## Rattus norvegicus thioredoxin-disulfide reductase (NADPH) (Txnrd3) [A0A0G2K0G3]

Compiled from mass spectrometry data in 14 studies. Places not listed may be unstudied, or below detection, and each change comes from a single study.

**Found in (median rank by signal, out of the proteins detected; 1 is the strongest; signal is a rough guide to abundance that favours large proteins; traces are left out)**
- spermatids  #77 of 4200 (1 study)
- spermatocytes  #86 of 4300 (1 study)
- testis  #590 of 4400 (2 studies, 550 to 630)
- Sertoli cells  #1200 of 4400 (1 study)
- frontal cortex  #2200 of 6700 (1 study)
- trigeminal ganglion  #2200 of 4800 (1 study)
- heart left ventricle  #2200 of 3400 (1 study)
- heart  #2700 of 4600 (3 studies, 2000 to 3100)
- spinal cord  #4300 of 6700 (2 studies, 3800 to 4800)
- hippocampus  #5700 of 8500 (2 studies, 5200 to 6200)

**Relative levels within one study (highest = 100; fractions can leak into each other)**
- testis 100, kidney 4, lung 2

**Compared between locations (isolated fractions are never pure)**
- cytoplasm vs total lysate [Rattus norvegicus INS-1E cells]: 5.6x higher (n=3)
- testis vs kidney [Rattus norvegicus]: 29x higher (n=4)